Title: Me2, NAD-dependent malic enzyme, mitochondrial, Mus musculus (entries 1 to 205 of 410)

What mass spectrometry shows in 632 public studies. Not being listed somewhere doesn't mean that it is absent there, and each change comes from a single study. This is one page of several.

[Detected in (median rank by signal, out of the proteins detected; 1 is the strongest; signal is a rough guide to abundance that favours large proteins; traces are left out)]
- small intestine epithelium — rank 150 of 4200 (2 studies, 120 to 170)
- naive CD4+ T cells — rank 140 of 3500 (4 studies, 130 to 390)
- cecum — rank 250 of 4200 (1 study)
- colon epithelium (Mus musculus with Citrobacter rodentium) — rank 300 of 6300 (1 study)
- small intestine — rank 300 of 5200 (3 studies, 290 to 1200)
- gastric epithelial cells — rank 280 of 4400 (1 study)
- Y1 cells — rank 260 of 3400 (1 study)
- activated CD4+ T cells — rank 320 of 4600 (2 studies, 270 to 360)
- activated splenocytes — rank 350 of 5000 (1 study)
- liver endothelial cells — rank 320 of 4100 (1 study)
- colon epithelial cells — rank 370 of 4700 (5 studies, 160 to 1000)
- liver-recruited macrophages — rank 390 of 4600 (1 study)
- intestinal epithelial cells — rank 490 of 7300 (1 study)
- jejunum — rank 390 of 4500 (4 studies, 110 to 420)
- MutuDC cells — rank 470 of 6400 (1 study)
- splenic red pulp macrophages — rank 510 of 6400 (1 study)
- C2C12 myoblasts — rank 260 of 1700 (1 study)
- spermatogonia — rank 500 of 5900 (2 studies, 380 to 610)
- circle of Willis — rank 420 of 4000 (1 study)
- spleen T cells — rank 380 of 3300 (1 study)
- CD4+ T cells — rank 520 of 6100 (9 studies, middle half 400 to 570)
- alveolar macrophages — rank 420 of 4000 (1 study)
- LLC cells — rank 490 of 5500 (1 study)
- Th2 cells — rank 560 of 7200 (2 studies, 360 to 770)
- Ba/F3 cells — rank 480 of 4900 (3 studies, 340 to 1200)
- distal colon — rank 530 of 6000 (1 study)
- induced regulatory T cells — rank 420 of 3800 (1 study)
- MII oocytes — rank 500 of 5200 (3 studies, 440 to 830)
- cytotoxic T cells — rank 560 of 6600 (5 studies, 470 to 920)
- splenic CD4+ T cells — rank 290 of 1700 (1 study)
- bone marrow monocytes — rank 450 of 4100 (1 study)
- peritoneal mast cells — rank 500 of 4700 (1 study)
- spinal cord macrophages — rank 690 of 8400 (1 study)
- proximal colon — rank 590 of 5900 (1 study)
- hematopoietic progenitor cells — rank 620 of 6600 (1 study)
- T-cell blasts — rank 490 of 4100 (1 study)
- bone marrow inflammatory monocytes — rank 630 of 6700 (1 study)
- ileum — rank 310 of 1600 (3 studies, 160 to 330)
- liver sinusoidal endothelial cells — rank 630 of 6500 (1 study)
- T cells — rank 560 of 5100 (4 studies, 340 to 1000)
- CD8+ T cells — rank 650 of 6500 (15 studies, middle half 440 to 770)
- natural killer cells — rank 550 of 4600 (2 studies, 460 to 640)
- lymph node T cells — rank 680 of 7000 (1 study)
- late 2-cell embryo — rank 590 of 5200 (2 studies, 420 to 760)
- cortical thymic epithelial cells — rank 450 of 2900 (1 study)
- ovary — rank 690 of 6900 (2 studies, 370 to 1000)
- colon absorptive progenitor cells — rank 340 of 1600 (1 study)
- colon enterocytes — rank 330 of 1500 (1 study)
- spermatocytes — rank 710 of 7000 (1 study)
- intestine — rank 670 of 6000 (4 studies, 120 to 2700)
- IMG microglial cells — rank 770 of 7700 (2 studies, 760 to 770)
- late 1-cell embryo — rank 630 of 5200 (2 studies, 480 to 790)
- mixed forebrain culture — rank 510 of 3300 (1 study)
- colon crypt stem cells — rank 350 of 1600 (1 study)
- iKras PDAC cells — rank 650 of 5100 (1 study)
- B cells — rank 730 of 6000 (3 studies, 540 to 1200)
- sperm — rank 610 of 4200 (3 studies, 600 to 1200)
- γδT17 cells — rank 740 of 6100 (1 study)
- naive CD8+ T cells — rank 650 of 4700 (2 studies, 610 to 690)
- large intestine — rank 820 of 7300 (1 study)
- lung fibroblasts — rank 820 of 7100 (1 study)
- 4-cell embryo — rank 400 of 1700 (4 studies, 340 to 470)
- Th17 cells — rank 660 of 4600 (2 studies, 500 to 820)
- RAW264.7 cells — rank 680 of 4900 (5 studies, 430 to 1500)
- morula — rank 480 of 2400 (4 studies, 410 to 1000)
- GT1-7 cells — rank 600 of 3700 (1 study)
- mIMCD-3 cells — rank 710 of 5100 (2 studies, 540 to 880)
- embryo — rank 730 of 5400 (2 studies, 710 to 760)
- activated B cells — rank 890 of 7800 (2 studies, 580 to 1200)
- 8-cell embryo — rank 440 of 1900 (4 studies, 340 to 510)
- Hoxb8-derived macrophages — rank 730 of 5100 (2 studies, 450 to 1000)
- activated T cells — rank 490 of 2300 (1 study)
- J774A.1 cells — rank 800 of 5900 (1 study)
- spleen B cells — rank 820 of 5900 (2 studies, 810 to 820)
- preosteoclasts — rank 790 of 5600 (1 study)
- retinal progenitor cells — rank 740 of 4700 (1 study)
- BMA3.1A7 cells — rank 800 of 5500 (1 study)
- 2-cell embryo — rank 470 of 1800 (2 studies, 410 to 530)
- stomach — rank 960 of 7700 (3 studies, 610 to 1700)
- AML cells — rank 820 of 5600 (1 study)
- fibroblasts — rank 880 of 6400 (2 studies, 830 to 930)
- MEF cells — rank 800 of 5100 (1 study)
- mast cells — rank 920 of 6600 (1 study)
- striatum — rank 820 of 5100 (9 studies, middle half 710 to 1500)
- spleen — rank 890 of 6100 (13 studies, middle half 810 to 1200)
- ileum (Mus musculus with Schistosoma mansoni) — rank 380 of 1100 (1 study)
- forebrain — rank 1000 of 7600 (1 study)
- lung tumor — rank 870 of 5500 (1 study)
- colon (Mus musculus with Citrobacter rodentium) — rank 810 of 4700 (1 study)
- MIN6 cells — rank 880 of 5600 (2 studies, 860 to 900)
- germinal vesicle oocytes — rank 730 of 3800 (2 studies, 580 to 870)
- thymus — rank 1100 of 7800 (3 studies, 540 to 1400)
- bone marrow neutrophils — rank 740 of 3700 (4 studies, 490 to 1200)
- preCFU-E bone marrow progenitors — rank 810 of 4400 (1 study)
- primary myoblasts — rank 870 of 5000 (2 studies, 570 to 1200)
- blastocyst — rank 790 of 4200 (5 studies, 610 to 1200)
- colon — rank 710 of 3300 (12 studies, middle half 550 to 1000)
- granulosa cells — rank 700 of 3200 (1 study)
- 1-cell embryo — rank 560 of 2000 (2 studies, 550 to 570)
- KPK cells — rank 760 of 3700 (1 study)
- peritoneal exudate cells — rank 880 of 4700 (1 study)
- brain endothelial cells — rank 900 of 4900 (4 studies, 550 to 1200)
- C2C12 cells — rank 1000 of 6100 (2 studies, 670 to 1300)
- NCU10K cells — rank 780 of 3600 (1 study)
- oocytes and preimplantation embryos — rank 680 of 2600 (1 study)
- retina — rank 730 of 3100 (15 studies, middle half 670 to 1300)
- intestinal crypt (Paneth cell-enriched) — rank 420 of 1000 (1 study)
- intestinal organoids — rank 900 of 4600 (3 studies, 800 to 1200)
- NSC-34 cells — rank 1100 of 6300 (1 study)
- marginal zone B cells — rank 940 of 4900 (1 study)
- splenic marginal zone B cells — rank 950 of 4900 (1 study)
- immortalized macrophages — rank 800 of 3400 (2 studies, 560 to 1000)
- cone photoreceptors — rank 460 of 1100 (1 study)
- full-grown oocytes — rank 780 of 3200 (2 studies, 700 to 850)
- oocytes — rank 620 of 2000 (8 studies, middle half 380 to 900)
- metaphase II oocytes — rank 560 of 1600 (1 study)
- synovial fluid cells — rank 780 of 3100 (1 study)
- Pfa1 embryonic fibroblasts — rank 740 of 2800 (1 study)
- blood progenitor cells — rank 1300 of 8300 (1 study)
- KP-1 cells — rank 850 of 3600 (1 study)
- cortical neurons (Mus musculus with West Nile virus) — rank 990 of 4800 (1 study)
- RAW264.7 cells (Mus musculus with Streptococcus suis) — rank 770 of 2800 (1 study)
- intestinal crypts — rank 890 of 3800 (2 studies, 83 to 1700)
- intestinal villus — rank 470 of 1000 (1 study)
- dorsal root ganglion — rank 1300 of 7900 (3 studies, 560 to 1600)
- osteoclasts — rank 860 of 3400 (1 study)
- Neuro-2a cells — rank 1100 of 5200 (4 studies, 850 to 1200)
- astrocytes — rank 1200 of 6800 (2 studies, 1200 to 1300)
- B16 cells — rank 1100 of 5600 (1 study)
- bone marrow pro/pre-B cells — rank 970 of 4200 (1 study)
- peritoneal macrophages — rank 1200 of 6800 (1 study)
- lineage-negative bone marrow cells — rank 960 of 4000 (1 study)
- CLU177 cells — rank 980 of 4100 (1 study)
- lung neutrophils — rank 970 of 4000 (2 studies, 930 to 1000)
- dendritic cells — rank 360 of 560 (1 study)
- testis — rank 1100 of 5200 (9 studies, middle half 720 to 1200)
- B16-F10 cells — rank 1300 of 7400 (1 study)
- preMegE bone marrow progenitors — rank 1000 of 4200 (1 study)
- gastruloids — rank 1100 of 5000 (1 study)
- thalamus — rank 1500 of 8800 (1 study)
- CT26 cells — rank 720 of 2100 (1 study)
- Hoxb8-derived neutrophils — rank 1000 of 3900 (1 study)
- neural retina — rank 1300 of 6200 (2 studies, 1100 to 1400)
- mini-oocytes — rank 1200 of 6000 (1 study)
- bone marrow — rank 1100 of 4400 (4 studies, 910 to 1200)
- NIH-3T3 cells — rank 1200 of 5300 (6 studies, 520 to 2500)
- caudate putamen — rank 620 of 1500 (1 study)
- primary neurons — rank 1600 of 9200 (1 study)
- bone marrow-derived macrophages — rank 1100 of 4300 (12 studies, middle half 810 to 1600)
- reticulocytes — rank 740 of 2000 (1 study)
- colon secretory progenitor cells — rank 560 of 1100 (1 study)
- Hoxb8 progenitor cells — rank 1200 of 4800 (1 study)
- lymph node fibroblastic reticular cells — rank 890 of 2800 (1 study)
- colon tuft cells — rank 500 of 830 (1 study)
- head — rank 1300 of 5800 (1 study)
- cortical astrocytes — rank 1100 of 3900 (2 studies, 600 to 1600)
- midbrain — rank 1200 of 5100 (1 study)
- immortalized bone marrow-derived macrophages — rank 1300 of 5100 (3 studies, 1000 to 1500)
- bone marrow-derived dendritic cells — rank 950 of 2900 (2 studies, 940 to 960)
- embryonic stem cells — rank 1300 of 4900 (26 studies, middle half 900 to 1800)
- blood basophils — rank 1100 of 3700 (1 study)
- posterior presomitic mesoderm — rank 1600 of 7400 (1 study)
- pre-B cells — rank 1000 of 3000 (2 studies, 800 to 1200)
- AML12 cells — rank 1200 of 4100 (3 studies, 480 to 2100)
- suprachiasmatic nucleus — rank 710 of 1500 (1 study)
- N9 microglia — rank 1500 of 6300 (1 study)
- pericytes — rank 1300 of 5000 (1 study)
- anterior presomitic mesoderm — rank 1600 of 7500 (1 study)
- macrophages — rank 1400 of 5500 (2 studies, 1200 to 1500)
- muscle satellite cells — rank 960 of 2700 (1 study)
- bone marrow-derived dendritic cells (Mus musculus with Murine coronavirus) — rank 940 of 2600 (1 study)
- leukemia stem cells — rank 1500 of 6100 (2 studies, 1100 to 1800)
- neuroblastoma tumor — rank 1700 of 8200 (2 studies, 1100 to 2300)
- E0771 cells — rank 1400 of 6000 (1 study)
- pulmonary artery smooth muscle cells — rank 900 of 2200 (1 study)
- BV-2 cells — rank 1500 of 6100 (4 studies, 1200 to 1800)
- Pfa1 cells — rank 1200 of 4100 (1 study)
- hypothalamus — rank 1200 of 3900 (9 studies, middle half 1200 to 1400)
- colonic mucus — rank 760 of 1500 (1 study)
- somites — rank 1700 of 7500 (1 study)
- nucleus accumbens — rank 1200 of 3500 (2 studies, 1100 to 1200)
- lung adenocarcinoma cells — rank 1500 of 5500 (1 study)
- round spermatids — rank 1600 of 6100 (2 studies, 1300 to 1900)
- calvaria — rank 1400 of 4600 (1 study)
- monocytic MDSCs — rank 880 of 1900 (1 study)
- cortical cultures (Mus musculus with Human alphaherpesvirus 1) — rank 1300 of 4100 (1 study)
- hepatoma cells — rank 1900 of 8600 (1 study)
- LM3 cells — rank 1600 of 5800 (1 study)
- cortical cultures — rank 1300 of 4200 (1 study)
- Hoxb8-FL cells — rank 1100 of 2600 (1 study)
- MPC3 cells — rank 1000 of 2500 (1 study)
- kidney medullary cells — rank 1400 of 4200 (1 study)
- embryonic fibroblasts — rank 1500 of 5000 (25 studies, middle half 1100 to 1700)
- Purkinje cells — rank 1100 of 2600 (1 study)
- pancreatic epithelial cells — rank 1600 of 5400 (1 study)
- ventral tegmental area — rank 1200 of 3200 (1 study)
- ML-1 cells — rank 1800 of 7000 (1 study)
- calvarial osteoblasts — rank 1600 of 4800 (1 study)
- cancer-associated fibroblasts — rank 1700 of 5500 (1 study)
- forearm bone — rank 1800 of 6400 (1 study)
- small cell lung cancer cells — rank 1700 of 5700 (1 study)
- Hepa 1-6 cells — rank 2000 of 7800 (1 study)
- embryo head — rank 2000 of 7400 (1 study)
- femur — rank 1900 of 6200 (1 study)
- pelvis — rank 1900 of 6100 (1 study)